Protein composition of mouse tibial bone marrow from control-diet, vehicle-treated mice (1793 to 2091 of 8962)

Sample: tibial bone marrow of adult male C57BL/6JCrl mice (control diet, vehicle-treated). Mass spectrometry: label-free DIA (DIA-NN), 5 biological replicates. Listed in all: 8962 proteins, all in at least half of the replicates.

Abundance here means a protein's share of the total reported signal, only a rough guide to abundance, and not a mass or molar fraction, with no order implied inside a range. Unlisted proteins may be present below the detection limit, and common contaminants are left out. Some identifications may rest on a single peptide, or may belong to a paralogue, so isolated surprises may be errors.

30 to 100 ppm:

| symbol | protein |
| --- | --- |
| Abca3 | Phospholipid-transporting ATPase ABCA3 |
| Abcf2 | ATP-binding cassette sub-family F member 2 |
| Abi1 | Abl interactor 1 |
| Acaa1a | 3-ketoacyl-CoA thiolase A, peroxisomal |
| Aco1 | Cytoplasmic aconitate hydratase |
| Acrbp | Acrosin-binding protein |
| Add3 | Gamma-adducin |
| Adissp | Adipose-secreted signaling protein |
| Afg3l2 | Mitochondrial inner membrane m-AAA protease component AFG3L2 |
| Aftph | Aftiphilin |
| Agl | Glycogen debranching enzyme |
| Aifm1 | Apoptosis-inducing factor 1, mitochondrial |
| Aldh16a1 | Aldehyde dehydrogenase family 16 member A1 |
| Alox12 | Polyunsaturated fatty acid lipoxygenase ALOX12 |
| Ankrd13a | Ankyrin repeat domain-containing protein 13A |
| Ap3b1 | AP-3 complex subunit beta-1 |
| Apobec3 | DNA dC->dU-editing enzyme APOBEC-3 |
| Apobr | Apolipoprotein B receptor |
| Apoh | Beta-2-glycoprotein 1 |
| Arhgap11a | Rho GTPase-activating protein 11A |
| Asf1b | Histone chaperone ASF1B |
| Atg3 | Ubiquitin-like-conjugating enzyme ATG3 |
| Atg7 | Ubiquitin-like modifier-activating enzyme ATG7 |
| Atl3 | Atlastin-3 |
| Atp5mk | ATP synthase F(0) complex subunit k, mitochondrial |
| Babam1 | BRISC and BRCA1-A complex member 1 |
| Bax | Apoptosis regulator BAX |
| Bles03 | UPF0696 protein C11orf68 homolog |
| Brix1 | Ribosome biogenesis protein BRX1 homolog |
| Bzw2 | eIF5-mimic protein 1 |
| C1qbp | Complement component 1 Q subcomponent-binding protein, mitochondrial |
| Cab39l | Calcium-binding protein 39-like |
| Calm3 | Calmodulin 3 |
| Capn2 | Calpain-2 catalytic subunit |
| Casp8 | Caspase-8 |
| Ccar2 | Cell cycle and apoptosis regulator protein 2 |
| Ccdc124 | Coiled-coil domain-containing protein 124 |
| Cd74 | H-2 class II histocompatibility antigen gamma chain |
| Cd82 | CD82 antigen |
| Cdk2 | Cyclin-dependent kinase 2 |
| Cdk6 | Cyclin-dependent kinase 6 |
| Cggbp1 | CGG triplet repeat-binding protein 1 |
| Chmp1b2 | Charged multivesicular body protein 1B2 |
| Chmp3 | Charged multivesicular body protein 3 |
| Cisd1 | CDGSH iron-sulfur domain-containing protein 1 |
| Cmpk2 | UMP-CMP kinase 2, mitochondrial |
| Cnot1 | CCR4-NOT transcription complex subunit 1 |
| Cnpy2 | Protein canopy homolog 2 |
| Col6a3 | von Willebrand factor A domain-containing protein 1 |
| Cope | Coatomer subunit epsilon |
| Cops2 | COP9 signalosome complex subunit 2 |
| Cops6 | COP9 signalosome complex subunit 6 |
| Cpsf1 | Cleavage and polyadenylation specificity factor subunit 1 |
| Cpt1a | Carnitine O-palmitoyltransferase 1, liver isoform |
| Crip1 | Cysteine-rich protein 1 |
| Crip2 | Cysteine-rich protein 2 |
| Csnk1a1 | Casein kinase I isoform alpha |
| Csnk2a1 | Casein kinase II subunit alpha |
| Csrp1 | Cysteine and glycine-rich protein 1 |
| Cul3 | Cullin-3 |
| Czib | CXXC motif containing zinc binding protein |
| Dck | Deoxycytidine kinase |
| Ddx23 | RNA helicase |
| Dgat1 | Diacylglycerol O-acyltransferase 1 |
| Dhdh | Trans-1,2-dihydrobenzene-1,2-diol dehydrogenase |
| Dhrs11 | Dehydrogenase/reductase SDR family member 11 |
| Dnajb4 | DnaJ homolog subfamily B member 4 |
| Dnajc2 | DnaJ homolog subfamily C member 2 |
| Dnase2a | Deoxyribonuclease-2-alpha |
| Dnm1l | Dynamin-1-like protein |
| Dock10 | Dedicator of cytokinesis protein 10 |
| Dock8 | Dedicator of cytokinesis protein 8 |
| Dpm1 | Dolichol-phosphate mannosyltransferase subunit 1 |
| Dpy30 | Protein dpy-30 homolog |
| Dr1 | Protein Dr1 |
| Drg1 | Developmentally-regulated GTP-binding protein 1 |
| Dync1li1 | Cytoplasmic dynein 1 light intermediate chain 1 |
| Ech1 | Delta(3,5)-Delta(2,4)-dienoyl-CoA isomerase, mitochondrial |
| Ecpas | Proteasome adapter and scaffold protein ECM29 |
| Eif2d | Eukaryotic translation initiation factor 2D |
| Eif4g3 | Eukaryotic translation initiation factor 4 gamma, 3 |
| Eif5b | Eukaryotic translation initiation factor 5B |
| Eny2 | Transcription and mRNA export factor ENY2 |
| Eps15l1 | Epidermal growth factor receptor substrate 15-like 1 |
| F2 | Prothrombin |
| Fgr | Tyrosine-protein kinase Fgr |
| Flii | Protein flightless-1 homolog |
| Fmo5 | Flavin-containing monooxygenase 5 |
| Fn3krp | Ketosamine-3-kinase |
| Fnbp1 | Formin-binding protein 1 |
| Frg1 | Protein FRG1 |
| Gbe1 | 1,4-alpha-glucan-branching enzyme |
| Gfus | GDP-L-fucose synthase |
| Gga1 | ADP-ribosylation factor-binding protein GGA1 |
| Gga2 | ADP-ribosylation factor-binding protein GGA2 |
| Git2 | GIT ArfGAP 2 |
| Glg1 | Golgi apparatus protein 1 |
| Glipr2 | Golgi-associated plant pathogenesis-related protein 1 |
| Gltp | Glycolipid transfer protein |
| Glyr1 | Cytokine-like nuclear factor N-PAC |
| Gnpnat1 | Glucosamine 6-phosphate N-acetyltransferase |
| Gorasp2 | Golgi reassembly-stacking protein 2 |
| Gpld1 | Phosphatidylinositol-glycan-specific phospholipase D |
| Gps1 | G protein pathway suppressor 1 |
| Gsdmd | Gasdermin-D |
| Gsta4 | Glutathione S-transferase A4 |
| Gtf2f2 | General transcription factor IIF subunit 2 |
| Hagh | Hydroxyacylglutathione hydrolase, mitochondrial |
| Hbq1b | Globin d1 |
| Herc1 | HECT and RLD domain containing E3 ubiquitin protein ligase family member 1 |
| Herc4 | Probable E3 ubiquitin-protein ligase HERC4 |
| Hip1 | Huntingtin-interacting protein 1 |
| Hpf1 | Histone PARylation factor 1 |
| Hpgd | 15-hydroxyprostaglandin dehydrogenase [NAD(+)] |
| Hsbp1 | Heat shock factor-binding protein 1 |
| Hsd17b12 | Very-long-chain 3-oxoacyl-CoA reductase |
| Hvcn1 | Voltage-gated hydrogen channel 1 |
| Hycc1 | Hyccin |
| Ier3ip1 | Immediate early response 3-interacting protein 1 |
| Ifi204 | Interferon-activable protein 204 |
| Ifi30 | Gamma-interferon-inducible lysosomal thiol reductase |
| Igha | Immunoglobulin heavy constant alpha |
| Ighg2b | Immunoglobulin heavy constant gamma 2B |
| Iglv1 | Immunoglobulin lambda variable 1 |
| Itpa | Inosine triphosphate pyrophosphatase |
| Itsn2 | Intersectin 2 |
| Ivd | Isovaleryl-CoA dehydrogenase, mitochondrial |
| Klhdc2 | Kelch domain-containing protein 2 |
| L3hypdh | Trans-L-3-hydroxyproline dehydratase |
| Lamtor5 | Ragulator complex protein LAMTOR5 |
| Lrrc47 | Leucine-rich repeat-containing protein 47 |
| Luc7l3 | Luc7-like protein 3 |
| Lzic | Protein LZIC |
| Man2a1 | Alpha-mannosidase 2 |
| Map1lc3a | Microtubule-associated protein 1 light chain 3 alpha |
| Map4 | Microtubule-associated protein 4 |
| Mbnl3 | Muscleblind-like protein 3 |
| Mesd | LRP chaperone MESD |
| Mpdu1 | Mannose-P-dolichol utilization defect 1 protein |
| Mrc2 | C-type mannose receptor 2 |
| Mrto4 | mRNA turnover protein 4 homolog |
| Msh2 | DNA mismatch repair protein Msh2 |
| Mtrex | Exosome RNA helicase MTR4 |
| Mup14 | Major urinary protein 12 |
| Mycbp | c-Myc-binding protein |
| Myo1c | Unconventional myosin-Ic |
| Myof | Myoferlin |
| Nceh1 | Neutral cholesterol ester hydrolase 1 |
| Ncoa7 | Nuclear receptor coactivator 7 |
| Ndufa11 | NADH dehydrogenase [ubiquinone] 1 alpha subcomplex subunit 11 |
| Ndufa5 | NADH dehydrogenase [ubiquinone] 1 alpha subcomplex subunit 5 |
| Ndufb5 | NADH dehydrogenase [ubiquinone] 1 beta subcomplex subunit 5, mitochondrial |
| Ndufs6 | NADH dehydrogenase [ubiquinone] iron-sulfur protein 6, mitochondrial |
| Necap2 | Adaptin ear-binding coat-associated protein 2 |
| Nfyb | Nuclear transcription factor Y subunit beta |
| Nhlrc2 | NHL repeat-containing protein 2 |
| Nhp2 | H/ACA ribonucleoprotein complex subunit 2 |
| Nipsnap3b | Protein NipSnap homolog 3B |
| Nkg7 | Protein NKG7 |
| Nmt1 | Glycylpeptide N-tetradecanoyltransferase 1 |
| Nol7 | U3 small nucleolar RNA-associated protein NOL7 |
| Nop10 | H/ACA ribonucleoprotein complex subunit 3 |
| Nrdc | Nardilysin |
| Nsd3 | Nuclear receptor binding SET domain protein 3 |
| Nup133 | Nuclear pore complex protein Nup133 |
| Nup62 | Nuclear pore glycoprotein p62 |
| Nxf1 | Nuclear RNA export factor 1 |
| P01631 | Ig kappa chain V-II region 26-10 |
| Parn | Poly(A)-specific ribonuclease PARN |
| Pdlim7 | PDZ and LIM domain protein 7 |
| Pdxk | Pyridoxal kinase |
| Pepd | Xaa-Pro dipeptidase |
| Pfdn1 | Prefoldin subunit 1 |
| Phf5a | PHD finger-like domain-containing protein 5A |
| Pitrm1 | Presequence protease, mitochondrial |
| Pla2g15 | Lysosomal phospholipase A and acyltransferase |
| Plekho2 | Pleckstrin homology domain-containing family O member 2 |
| Plin1 | Perilipin-1 |
| Plin3 | Perilipin-3 |
| Pmpcb | Mitochondrial-processing peptidase subunit beta |
| Pnn | Pinin |
| Polr2b | DNA-directed RNA polymerase II subunit RPB2 |
| Ppif | Peptidyl-prolyl cis-trans isomerase F, mitochondrial |
| Ppox | Protoporphyrinogen oxidase |
| Ppp1r10 | Serine/threonine-protein phosphatase 1 regulatory subunit 10 |
| Ppp1r12a | Protein phosphatase 1 regulatory subunit 12A |
| Ppp2r1b | Serine/threonine-protein phosphatase 2A 65 kDa regulatory subunit A beta isoform |
| Ppt1 | Palmitoyl-protein thioesterase 1 |
| Pqbp1 | Polyglutamine-binding protein 1 |
| Prim2 | DNA primase large subunit |
| Prkaa1 | 5'-AMP-activated protein kinase catalytic subunit alpha-1 |
| Prkaca | cAMP-dependent protein kinase catalytic subunit alpha |
| Prkcb | Protein kinase C beta type |
| Prmt5 | Protein arginine N-methyltransferase 5 |
| Prpf31 | U4/U6 small nuclear ribonucleoprotein Prp31 |
| Prpf6 | Pre-mRNA-processing factor 6 |
| Prps1l1 | ribose-phosphate diphosphokinase |
| Ptpn7 | Tyrosine-protein phosphatase non-receptor type 7 |
| Ptrh2 | Peptidyl-tRNA hydrolase 2, mitochondrial |
| Pura | Transcriptional activator protein Pur-alpha |
| Pygb | Glycogen phosphorylase, brain form |
| Q3TQI7 | Splicing factor C9orf78 homolog |
| Q80WR5 | UPF0688 protein C1orf174 homolog |
| Ranbp2 | E3 SUMO-protein ligase RanBP2 |
| Rbck1 | RanBP-type and C3HC4-type zinc finger-containing protein 1 |
| Rbm26 | RNA-binding protein 26 |
| Rbx1 | E3 ubiquitin-protein ligase RBX1 |
| Rgs10 | Regulator of G-protein signaling 10 |
| Rnaseh2a | Ribonuclease H2 subunit A |
| Rnaseh2c | Ribonuclease H2 subunit C |
| Rock1 | Rho-associated protein kinase 1 |
| Rpa3 | Replication protein A 14 kDa subunit |
| Rpf2 | Ribosome production factor 2 homolog |
| Rprd1b | Regulation of nuclear pre-mRNA domain-containing protein 1B |
| Rras | Ras-related protein R-Ras |
| Sacm1l | Phosphatidylinositol-3-phosphatase SAC1 |
| Samm50 | Sorting and assembly machinery component 50 homolog |
| Scfd1 | Sec1 family domain-containing protein 1 |
| Scpep1 | Retinoid-inducible serine carboxypeptidase |
| Sdhc | Succinate dehydrogenase cytochrome b560 subunit, mitochondrial |
| Sec11c | Signal peptidase complex catalytic subunit SEC11C |
| Sec31a | Protein transport protein Sec31A |
| Sec63 | Translocation protein SEC63 homolog |
| Selenof | Selenoprotein F |
| Sell | L-selectin |
| Sepsecs | O-phosphoseryl-tRNA(Sec) selenium transferase |
| Septin11 | Septin-11 |
| Serpinb6c | Serine (or cysteine) peptidase inhibitor, clade B, member 6c |
| Serpinb9 | Leukocyte elastase inhibitor |
| Sh3gl1 | Endophilin-A2 |
| Sh3glb1 | Endophilin-B1 |
| Sirpa | Tyrosine-protein phosphatase non-receptor type substrate 1 |
| Skic2 | Superkiller complex protein 2 |
| Slc1a5 | Amino acid transporter |
| Slc29a1 | Equilibrative nucleoside transporter 1 |
| Slpi | Antileukoproteinase |
| Smarcc1 | SWI/SNF complex subunit SMARCC1 |
| Smarcd2 | SWI/SNF-related matrix-associated actin-dependent regulator of chromatin subfamily D member 2 |
| Smchd1 | Structural maintenance of chromosomes flexible hinge domain-containing protein 1 |
| Snap29 | Synaptosomal-associated protein 29 |
| Snrnp40 | U5 small nuclear ribonucleoprotein 40 kDa protein |
| Snrpb2 | U2 small nuclear ribonucleoprotein B'' |
| Snx6 | Sorting nexin-6 |
| Snx9 | Sorting nexin-9 |
| Srp54 | Signal recognition particle subunit SRP54 |
| Srp68 | Signal recognition particle subunit SRP68 |
| Srp9 | Signal recognition particle 9 kDa protein |
| Ssbp1 | Single-stranded DNA-binding protein |
| Stambp | STAM-binding protein |
| Steap3 | STEAP family member 3 |
| Stim1 | Stromal interaction molecule 1 |
| Stk10 | Serine/threonine-protein kinase 10 |
| Stk26 | Serine/threonine-protein kinase 26 |
| Stoml2 | Stomatin-like protein 2, mitochondrial |
| Strbp | Spermatid perinuclear RNA-binding protein |
| Strn | Striatin |
| Stx11 | Syntaxin 11 |
| Stx12 | Syntaxin-12 |
| Suclg2 | Succinate--CoA ligase [GDP-forming] subunit beta, mitochondrial |
| Supt5h | Transcription elongation factor SPT5 |
| Syngr2 | Synaptogyrin-2 |
| Tars2 | Threonine--tRNA ligase, mitochondrial |
| Tbc1d15 | TBC1 domain family member 15 |
| Tcn2 | Transcobalamin-2 |
| Tfam | Transcription factor A, mitochondrial |
| Thumpd1 | THUMP domain-containing protein 1 |
| Thyn1 | Thymocyte nuclear protein 1 |
| Timm13 | Mitochondrial import inner membrane translocase subunit Tim13 |
| Timm8a1 | Mitochondrial import inner membrane translocase subunit Tim8 A |
| Timp3 | Metalloproteinase inhibitor 3 |
| Tm9sf4 | Transmembrane 9 superfamily member 4 |
| Tmed2 | Transmembrane p24 trafficking protein 2 |
| Tmem65 | Transmembrane protein 65 |
| Tmem87a | Transmembrane protein 87A |
| Tollip | Toll-interacting protein |
| Tom1 | Target of Myb1 membrane trafficking protein |
| Tpr | Nucleoprotein TPR |
| Tra2a | Transformer 2 alpha |
| Trim25 | E3 ubiquitin/ISG15 ligase TRIM25 |
| Trip11 | Thyroid hormone receptor interactor 11 |
| Tsc22d4 | TSC22 domain family protein 4 |
| Ttc1 | Tetratricopeptide repeat protein 1 |
| Txndc12 | Thioredoxin domain-containing protein 12 |
| Ubap2l | Ubiquitin-associated protein 2-like |
| Ube2h | Ubiquitin-conjugating enzyme E2 H |
| Ube4b | Ubiquitin conjugation factor E4 B |
| Ubqln1 | Ubiquilin-1 |
| Ufd1 | Ubiquitin recognition factor in ER-associated degradation protein 1 |
| Ugt1a7 | UDP-glucuronosyltransferase 1A7 |
| Upf2 | Regulator of nonsense transcripts 2 |
| Uso1 | General vesicular transport factor p115 |
| Usp15 | Ubiquitin carboxyl-terminal hydrolase 15 |
| Usp25 | Ubiquitin carboxyl-terminal hydrolase 25 |
| Vamp3 | Vesicle-associated membrane protein 3 |
| Vapb | Vesicle-associated membrane protein-associated protein B |
| Vcpip1 | ubiquitinyl hydrolase 1 |
| Vps26b | Vacuolar protein sorting-associated protein 26B |
| Vta1 | Vacuolar protein sorting-associated protein VTA1 homolog |
| Xrn2 | 5'-3' exoribonuclease 2 |